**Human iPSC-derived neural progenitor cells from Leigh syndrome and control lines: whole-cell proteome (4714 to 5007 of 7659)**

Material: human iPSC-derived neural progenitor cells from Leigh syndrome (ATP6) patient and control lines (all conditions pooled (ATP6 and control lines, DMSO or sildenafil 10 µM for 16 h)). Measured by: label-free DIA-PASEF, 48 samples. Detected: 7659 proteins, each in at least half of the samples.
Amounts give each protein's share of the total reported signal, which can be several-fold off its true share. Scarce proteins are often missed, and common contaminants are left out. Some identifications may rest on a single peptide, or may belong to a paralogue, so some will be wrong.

4714. ITGA9 (Integrin alpha-9): 26 ppm, detected in 42 of 48
4715. NOM1 (Nucleolar MIF4G domain-containing protein 1): 26 ppm
4716. PBXIP1 (Pre-B-cell leukemia transcription factor-interacting protein 1): 26 ppm
4717. TMTC3 (Protein O-mannosyl-transferase TMTC3): 26 ppm
4718. NSUN4 (5-cytosine rRNA methyltransferase NSUN4): 26 ppm
4719. GSK3A (Glycogen synthase kinase-3 alpha): 26 ppm
4720. BCL9 (B-cell CLL/lymphoma 9 protein): 26 ppm
4721. HEATR6 (HEAT repeat-containing protein 6): 26 ppm
4722. FYCO1 (FYVE and coiled-coil domain-containing protein 1): 26 ppm
4723. ZGPAT (Zinc finger CCCH-type with G patch domain-containing protein): 26 ppm
4724. RABEP2 (Rab GTPase-binding effector protein 2): 26 ppm
4725. TBC1D23 (TBC1 domain family member 23): 26 ppm
4726. OCRL (Inositol polyphosphate 5-phosphatase OCRL): 26 ppm
4727. HMCES (Abasic site processing protein HMCES): 26 ppm
4728. PTPRF (Receptor-type tyrosine-protein phosphatase F): 26 ppm
4729. ARL6IP5 (PRA1 family protein 3): 26 ppm, detected in 47 of 48
4730. WDR37 (WD repeat-containing protein 37): 26 ppm
4731. C18orf25: 26 ppm
4732. ATG5 (Autophagy protein 5): 26 ppm
4733. CCNB2 (G2/mitotic-specific cyclin-B2): 26 ppm
4734. NOL12 (Nucleolar protein 12): 26 ppm
4735. NCOA6 (Nuclear receptor coactivator 6): 26 ppm
4736. PDSS2 (All trans-polyprenyl-diphosphate synthase PDSS2): 26 ppm
4737. INIP (SOSS complex subunit C): 26 ppm
4738. CENPE (Centromere-associated protein E): 26 ppm
4739. TADA3 (Transcriptional adapter 3): 26 ppm
4740. SERAC1 (Protein SERAC1): 26 ppm
4741. ZDHHC7 (Palmitoyltransferase ZDHHC7): 25 ppm
4742. TRPS1 (Zinc finger transcription factor Trps1): 25 ppm
4743. DECR2 (Peroxisomal 2,4-dienoyl-CoA reductase [(3E)-enoyl-CoA-producing]): 25 ppm
4744. VPS54 (Vacuolar protein sorting-associated protein 54): 25 ppm
4745. RNF220 (E3 ubiquitin-protein ligase RNF220): 25 ppm
4746. NSRP1 (Nuclear speckle splicing regulatory protein 1): 25 ppm
4747. ZNF609 (Zinc finger protein 609): 25 ppm
4748. SMAD3 (Mothers against decapentaplegic homolog 3): 25 ppm
4749. PTGR1 (Prostaglandin reductase 1): 25 ppm, detected in 41 of 48
4750. CNOT2 (CCR4-NOT transcription complex subunit 2): 25 ppm
4751. MAPKAPK2 (MAP kinase-activated protein kinase 2): 25 ppm
4752. NAPB (Beta-soluble NSF attachment protein): 25 ppm
4753. NCAPH2 (Condensin-2 complex subunit H2): 25 ppm
4754. ERCC5 (DNA excision repair protein ERCC-5): 25 ppm
4755. CDK11A (Cyclin-dependent kinase 11A): 25 ppm, detected in 44 of 48
4756. RSPRY1 (RING finger and SPRY domain-containing protein 1): 25 ppm
4757. COASY (Bifunctional coenzyme A synthase): 25 ppm
4758. RND3 (Rho-related GTP-binding protein RhoE): 25 ppm
4759. DNM1 (Dynamin-1): 25 ppm
4760. GLCCI1 (Glucocorticoid-induced transcript 1 protein): 25 ppm
4761. PNPLA6 (Patatin-like phospholipase domain-containing protein 6): 25 ppm
4762. ZWILCH (Protein zwilch homolog): 25 ppm
4763. TYW3 (tRNA wybutosine-synthesizing protein 3 homolog): 25 ppm, detected in 42 of 48
4764. RAB11B (Ras-related protein Rab-11B): 25 ppm, detected in 47 of 48
4765. VWA5B1 (von Willebrand factor A domain-containing protein 5B1): 25 ppm, detected in 41 of 48
4766. NFATC2IP (NFATC2-interacting protein): 25 ppm
4767. MIB1 (E3 ubiquitin-protein ligase MIB1): 25 ppm
4768. KIF3B (Kinesin-like protein KIF3B): 25 ppm
4769. SKA2 (Spindle and kinetochore-associated protein 2): 25 ppm
4770. MTMR9 (Myotubularin-related protein 9): 25 ppm
4771. VPS13C (Intermembrane lipid transfer protein VPS13C): 25 ppm
4772. ANKS1A (Ankyrin repeat and SAM domain-containing protein 1A): 25 ppm
4773. STK38 (Serine/threonine-protein kinase 38): 25 ppm
4774. EYA3 (Protein phosphatase EYA3): 25 ppm
4775. SMG1 (Serine/threonine-protein kinase SMG1): 25 ppm
4776. CELSR2 (Cadherin EGF LAG seven-pass G-type receptor 2): 25 ppm
4777. ZNF3 (Zinc finger protein 3): 25 ppm
4778. MARCHF6 (E3 ubiquitin-protein ligase MARCHF6): 25 ppm
4779. RAB9A (Ras-related protein Rab-9A): 25 ppm
4780. GMDS (GDP-mannose 4,6 dehydratase): 25 ppm
4781. NEIL2 (Endonuclease 8-like 2): 25 ppm
4782. WDR19 (WD repeat-containing protein 19): 25 ppm
4783. ANTXR2 (Anthrax toxin receptor 2): 25 ppm
4784. CLYBL (Citramalyl-CoA lyase, mitochondrial): 25 ppm
4785. NME4 (Nucleoside diphosphate kinase, mitochondrial): 25 ppm
4786. UNC13B (Protein unc-13 homolog B): 25 ppm
4787. VCPIP1 (Deubiquitinating protein VCPIP1): 25 ppm
4788. MOCS2: 25 ppm
4789. ADGRL3 (Adhesion G protein-coupled receptor L3): 25 ppm
4790. TRIM3 (Tripartite motif-containing protein 3): 25 ppm
4791. TDRD3 (Tudor domain-containing protein 3): 25 ppm
4792. ZFAND5 (AN1-type zinc finger protein 5): 25 ppm
4793. TMCC1 (Transmembrane and coiled-coil domains protein 1): 25 ppm
4794. FBLL1 (RNA 2'-O-methyltransferase FBLL1): 25 ppm
4795. PDCL (Phosducin-like protein): 25 ppm
4796. NUBP1 (Cytosolic Fe-S cluster assembly factor NUBP1): 25 ppm
4797. BAZ2B (Bromodomain adjacent to zinc finger domain protein 2B): 25 ppm
4798. FAM120B (Constitutive coactivator of peroxisome proliferator-activated receptor gamma): 25 ppm, detected in 46 of 48
4799. RREB1 (Ras-responsive element-binding protein 1): 25 ppm
4800. P4HA2 (Prolyl 4-hydroxylase subunit alpha-2): 25 ppm
4801. ERCC2 (General transcription and DNA repair factor IIH helicase subunit XPD): 25 ppm
4802. SCARB1 (Scavenger receptor class B member 1): 25 ppm
4803. MBTD1 (MBT domain-containing protein 1): 25 ppm
4804. BRPF3 (Bromodomain and PHD finger-containing protein 3): 25 ppm
4805. BUB1 (Mitotic checkpoint serine/threonine-protein kinase BUB1): 25 ppm
4806. CRTC1 (CREB-regulated transcription coactivator 1): 25 ppm
4807. MRI1 (Methylthioribose-1-phosphate isomerase): 25 ppm
4808. COL26A1 (Collagen alpha-1(XXVI) chain): 25 ppm, detected in 46 of 48
4809. ANAPC10 (Anaphase-promoting complex subunit 10): 25 ppm
4810. H6PD (GDH/6PGL endoplasmic bifunctional protein): 25 ppm
4811. YBEY (Endoribonuclease YbeY): 25 ppm
4812. FRMD5 (FERM domain-containing protein 5): 25 ppm
4813. KPNA7 (Importin subunit alpha-8): 25 ppm
4814. POLR1H (DNA-directed RNA polymerase I subunit RPA12): 25 ppm
4815. PRPF40B (Pre-mRNA-processing factor 40 homolog B): 25 ppm
4816. H2BU1: 25 ppm, detected in 43 of 48
4817. ARHGEF17 (Rho guanine nucleotide exchange factor 17): 25 ppm
4818. TASOR2 (Protein TASOR 2): 25 ppm
4819. EHBP1 (EH domain-binding protein 1): 25 ppm
4820. SARAF (Store-operated calcium entry-associated regulatory factor): 25 ppm
4821. C12orf29: 25 ppm
4822. MEIS1 (Homeobox protein Meis1): 25 ppm
4823. STMN2 (Stathmin-2): 25 ppm
4824. MACO1 (Macoilin): 25 ppm
4825. AARSD1 (Alanyl-tRNA editing protein Aarsd1): 25 ppm
4826. IGSF3 (Immunoglobulin superfamily member 3): 25 ppm
4827. SELENOK (Selenoprotein K): 25 ppm, detected in 47 of 48
4828. ZNF358 (Zinc finger protein 358): 25 ppm
4829. RELA (Transcription factor p65): 25 ppm
4830. AMT (Aminomethyltransferase, mitochondrial): 25 ppm, detected in 47 of 48
4831. KLHL7 (Kelch-like protein 7): 25 ppm
4832. KHDC4 (KH homology domain-containing protein 4): 25 ppm
4833. TGS1 (Trimethylguanosine synthase): 25 ppm
4834. TCF25 (Ribosome quality control complex subunit TCF25): 25 ppm
4835. ZNF445 (Zinc finger protein 445): 25 ppm
4836. FAM76B (Protein FAM76B): 24 ppm
4837. STIM2 (Stromal interaction molecule 2): 24 ppm
4838. ATE1 (Arginyl-tRNA--protein transferase 1): 24 ppm
4839. USP38 (Ubiquitin carboxyl-terminal hydrolase 38): 24 ppm
4840. NQO2 (Ribosyldihydronicotinamide dehydrogenase [quinone]): 24 ppm
4841. ABCC1 (Multidrug resistance-associated protein 1): 24 ppm
4842. IQCB1 (IQ calmodulin-binding motif-containing protein 1): 24 ppm
4843. ZDHHC17 (Palmitoyltransferase ZDHHC17): 24 ppm
4844. IGFBPL1 (Insulin-like growth factor-binding protein-like 1): 24 ppm
4845. IMPACT (Protein IMPACT): 24 ppm
4846. MED13 (Mediator of RNA polymerase II transcription subunit 13): 24 ppm
4847. SLC4A8 (Electroneutral sodium bicarbonate exchanger 1): 24 ppm
4848. FUT11 (GDP-fucose protein O-fucosyltransferase 4): 24 ppm
4849. TTK (Dual specificity protein kinase TTK): 24 ppm
4850. S100A9 (Protein S100-A9): 24 ppm
4851. PIAS4 (E3 SUMO-protein ligase PIAS4): 24 ppm
4852. SMG8 (Nonsense-mediated mRNA decay factor SMG8): 24 ppm
4853. LYRM1 (LYR motif-containing protein 1): 24 ppm, detected in 47 of 48
4854. KIRREL1 (Kin of IRRE-like protein 1): 24 ppm
4855. ANAPC5 (Anaphase-promoting complex subunit 5): 24 ppm
4856. C19orf25 (UPF0449 protein C19orf25): 24 ppm
4857. RPAP2 (Putative RNA polymerase II subunit B1 CTD phosphatase RPAP2): 24 ppm
4858. WASF2 (Actin-binding protein WASF2): 24 ppm
4859. ZFAND3 (AN1-type zinc finger protein 3): 24 ppm
4860. AKT1 (RAC-alpha serine/threonine-protein kinase): 24 ppm
4861. P2RX3 (P2X purinoceptor 3): 24 ppm
4862. LRIF1 (Ligand-dependent nuclear receptor-interacting factor 1): 24 ppm
4863. HSF1 (Heat shock factor protein 1): 24 ppm
4864. POLG2 (DNA polymerase subunit gamma-2): 24 ppm
4865. FBXO11 (F-box only protein 11): 24 ppm
4866. GRAMD4 (GRAM domain-containing protein 4): 24 ppm
4867. MAP3K4 (Mitogen-activated protein kinase kinase kinase 4): 24 ppm
4868. RMI1 (RecQ-mediated genome instability protein 1): 24 ppm
4869. TMEM68 (DGAT1/2-independent enzyme synthesizing storage lipids): 24 ppm
4870. GRB10 (Growth factor receptor-bound protein 10): 24 ppm
4871. YRDC (Threonylcarbamoyl-AMP synthase): 24 ppm
4872. PRR11 (Proline-rich protein 11): 24 ppm
4873. NAB2 (NGFI-A-binding protein 2): 24 ppm
4874. ASRGL1 (Isoaspartyl peptidase/L-asparaginase): 24 ppm
4875. COX19 (Cytochrome c oxidase assembly protein COX19): 24 ppm
4876. CEP128 (Centrosomal protein of 128 kDa): 24 ppm
4877. DMAC2L (ATP synthase subunit s, mitochondrial): 24 ppm
4878. TSPYL1 (Testis-specific Y-encoded-like protein 1): 24 ppm
4879. MEX3D (RNA-binding protein MEX3D): 24 ppm, detected in 47 of 48
4880. SNN (Stannin): 24 ppm, detected in 45 of 48
4881. SOWAHC (Ankyrin repeat domain-containing protein SOWAHC): 24 ppm
4882. CEP55 (Centrosomal protein of 55 kDa): 24 ppm
4883. UQCC3 (Ubiquinol-cytochrome-c reductase complex assembly factor 3): 24 ppm, detected in 44 of 48
4884. WDR91 (WD repeat-containing protein 91): 24 ppm
4885. PLEKHM2 (Pleckstrin homology domain-containing family M member 2): 24 ppm
4886. DHX40 (Probable ATP-dependent RNA helicase DHX40): 24 ppm
4887. TRMU (Mitochondrial tRNA-specific 2-thiouridylase 1): 24 ppm
4888. TNRC6B (Trinucleotide repeat-containing gene 6B protein): 24 ppm
4889. C15orf40 (UPF0235 protein C15orf40): 24 ppm
4890. PIKFYVE (1-phosphatidylinositol 3-phosphate 5-kinase): 24 ppm
4891. METTL1 (tRNA (guanine-N(7)-)-methyltransferase): 24 ppm
4892. COMMD9 (COMM domain-containing protein 9): 24 ppm
4893. LIPG (Endothelial lipase): 24 ppm
4894. ASAP1 (Arf-GAP with SH3 domain, ANK repeat and PH domain-containing protein 1): 24 ppm
4895. ACTR1B (Beta-centractin): 24 ppm
4896. NEDD4L (E3 ubiquitin-protein ligase NEDD4-like): 24 ppm
4897. MPP2 (MAGUK p55 subfamily member 2): 24 ppm
4898. OGFR (Opioid growth factor receptor): 24 ppm
4899. HUS1 (Checkpoint protein HUS1): 24 ppm
4900. SURF2 (Surfeit locus protein 2): 24 ppm
4901. AHCYL2 (Adenosylhomocysteinase 3): 24 ppm
4902. HDGFL3 (Hepatoma-derived growth factor-related protein 3): 24 ppm
4903. TP53BP2 (Apoptosis-stimulating of p53 protein 2): 24 ppm
4904. JADE1 (Protein Jade-1): 24 ppm
4905. MED23 (Mediator of RNA polymerase II transcription subunit 23): 24 ppm
4906. CYP20A1 (Cytochrome P450 20A1): 24 ppm
4907. CABIN1 (Calcineurin-binding protein cabin-1): 24 ppm
4908. CHMP7 (Charged multivesicular body protein 7): 24 ppm
4909. NIN (Ninein): 24 ppm
4910. NDC1 (Nucleoporin NDC1): 24 ppm
4911. SRF (Serum response factor): 24 ppm, detected in 47 of 48
4912. GRAMD1A (Protein Aster-A): 24 ppm
4913. MED31 (Mediator of RNA polymerase II transcription subunit 31): 24 ppm
4914. SLC4A1AP (Kanadaptin): 24 ppm
4915. WASF3 (Actin-binding protein WASF3): 24 ppm
4916. YTHDC2 (3'-5' RNA helicase YTHDC2): 24 ppm
4917. N4BP2L2 (NEDD4-binding protein 2-like 2): 24 ppm, detected in 47 of 48
4918. USP4 (Ubiquitin carboxyl-terminal hydrolase 4): 24 ppm
4919. NAA40 (N-alpha-acetyltransferase 40): 24 ppm
4920. KIAA1191 (Putative monooxygenase p33MONOX): 24 ppm
4921. TTC17 (Tetratricopeptide repeat protein 17): 24 ppm
4922. KDM1B (Lysine-specific histone demethylase 2): 24 ppm
4923. KLHL25 (Kelch-like protein 25): 24 ppm
4924. PRKAA2 (5'-AMP-activated protein kinase catalytic subunit alpha-2): 24 ppm
4925. INTS12 (Integrator complex subunit 12): 23 ppm
4926. CA14 (Carbonic anhydrase 14): 23 ppm, detected in 46 of 48
4927. PANK2 (Pantothenate kinase 2, mitochondrial): 23 ppm
4928. SMG9 (Nonsense-mediated mRNA decay factor SMG9): 23 ppm
4929. COMMD1 (COMM domain-containing protein 1): 23 ppm
4930. INO80C (INO80 complex subunit C): 23 ppm
4931. RABGGTA (Geranylgeranyl transferase type-2 subunit alpha): 23 ppm
4932. KIFAP3 (Kinesin-associated protein 3): 23 ppm
4933. ARHGEF18 (Rho guanine nucleotide exchange factor 18): 23 ppm
4934. HAUS8 (HAUS augmin-like complex subunit 8): 23 ppm
4935. PLA2G15 (Lysosomal phospholipase A and acyltransferase): 23 ppm
4936. USE1 (Vesicle transport protein USE1): 23 ppm
4937. DNAJB6 (DnaJ homolog subfamily B member 6): 23 ppm
4938. SLBP (Histone RNA hairpin-binding protein): 23 ppm
4939. AP1S1 (AP-1 complex subunit sigma-1A): 23 ppm
4940. ELP5 (Elongator complex protein 5): 23 ppm
4941. USP33 (Ubiquitin carboxyl-terminal hydrolase 33): 23 ppm
4942. LRCH2 (Leucine-rich repeat and calponin homology domain-containing protein 2): 23 ppm
4943. DNTTIP1 (Deoxynucleotidyltransferase terminal-interacting protein 1): 23 ppm
4944. MAP7D3 (MAP7 domain-containing protein 3): 23 ppm
4945. GMEB1 (Glucocorticoid modulatory element-binding protein 1): 23 ppm
4946. COX16 (Cytochrome c oxidase assembly protein COX16 homolog, mitochondrial): 23 ppm
4947. B4GALT7 (Beta-1,4-galactosyltransferase 7): 23 ppm
4948. TOR3A (Torsin-3A): 23 ppm
4949. AHDC1 (Transcription factor Gibbin): 23 ppm
4950. STX17 (Syntaxin-17): 23 ppm
4951. TIMM17A (Mitochondrial import inner membrane translocase subunit Tim17-A): 23 ppm
4952. REEP1 (Receptor expression-enhancing protein 1): 23 ppm
4953. ZBTB8OS (Protein archease): 23 ppm
4954. NFRKB (Nuclear factor related to kappa-B-binding protein): 23 ppm
4955. GPBP1 (Vasculin): 23 ppm
4956. ABRAXAS1 (BRCA1-A complex subunit Abraxas 1): 23 ppm
4957. APOL2 (Apolipoprotein L2): 23 ppm
4958. SEMA4C (Semaphorin-4C): 23 ppm
4959. NEB (Nebulin): 23 ppm
4960. CWF19L2 (CWF19-like protein 2): 23 ppm
4961. DTL (Denticleless protein homolog): 23 ppm
4962. PLSCR3 (Phospholipid scramblase 3): 23 ppm
4963. C8orf33 (UPF0488 protein C8orf33): 23 ppm
4964. GK (Glycerol kinase): 23 ppm
4965. ANTXR1 (Anthrax toxin receptor 1): 23 ppm
4966. DAGLB (Diacylglycerol lipase-beta): 23 ppm
4967. GTF2H4 (General transcription factor IIH subunit 4): 23 ppm
4968. ZBTB40 (Zinc finger and BTB domain-containing protein 40): 23 ppm
4969. LMCD1 (LIM and cysteine-rich domains protein 1): 23 ppm
4970. CDK16 (Cyclin-dependent kinase 16): 23 ppm
4971. FBXL18 (F-box/LRR-repeat protein 18): 23 ppm
4972. CLK3 (Dual specificity protein kinase CLK3): 23 ppm
4973. ANXA11 (Annexin A11): 23 ppm, detected in 45 of 48
4974. CEP295 (Centrosomal protein of 295 kDa): 23 ppm, detected in 45 of 48
4975. NEK3 (Serine/threonine-protein kinase Nek3): 23 ppm
4976. UCKL1 (Uridine-cytidine kinase-like 1): 23 ppm, detected in 47 of 48
4977. COQ8B (Atypical kinase COQ8B, mitochondrial): 23 ppm
4978. CCNT2 (Cyclin-T2): 23 ppm
4979. POP7 (Ribonuclease P protein subunit p20): 23 ppm
4980. ALAD (Delta-aminolevulinic acid dehydratase): 23 ppm
4981. SFXN4 (Sideroflexin-4): 23 ppm
4982. MVB12A (Multivesicular body subunit 12A): 23 ppm
4983. WNK3 (Serine/threonine-protein kinase WNK3): 23 ppm
4984. PALM (Paralemmin-1): 23 ppm
4985. SPTY2D1 (Protein SPT2 homolog): 23 ppm
4986. MRPL52 (Large ribosomal subunit protein mL52): 23 ppm
4987. BRSK2 (Serine/threonine-protein kinase BRSK2): 23 ppm
4988. SCRN2 (Secernin-2): 23 ppm, detected in 44 of 48
4989. RPAP1 (RNA polymerase II-associated protein 1): 23 ppm
4990. ARPIN (Arpin): 23 ppm
4991. RANBP6 (Ran-binding protein 6): 23 ppm
4992. RNASEH2C (Ribonuclease H2 subunit C): 23 ppm, detected in 46 of 48
4993. CROT (Peroxisomal carnitine O-octanoyltransferase): 23 ppm
4994. MAP3K7 (Mitogen-activated protein kinase kinase kinase 7): 23 ppm
4995. PAK3 (Serine/threonine-protein kinase PAK 3): 23 ppm
4996. SDC1 (Syndecan-1): 23 ppm
4997. RNPC3 (RNA-binding region-containing protein 3): 23 ppm
4998. PEX6 (Peroxisomal ATPase PEX6): 23 ppm
4999. RFX3 (Transcription factor RFX3): 23 ppm
5000. IFT172 (Intraflagellar transport protein 172 homolog): 23 ppm
5001. FLYWCH2 (FLYWCH family member 2): 23 ppm
5002. LONP2 (Lon protease homolog 2, peroxisomal): 23 ppm
5003. CXorf38 (Uncharacterized protein CXorf38): 23 ppm
5004. RELCH (RAB11-binding protein RELCH): 23 ppm
5005. URM1 (Ubiquitin-related modifier 1): 23 ppm
5006. KIT (Mast/stem cell growth factor receptor Kit): 23 ppm
5007. DLG5 (Disks large homolog 5): 23 ppm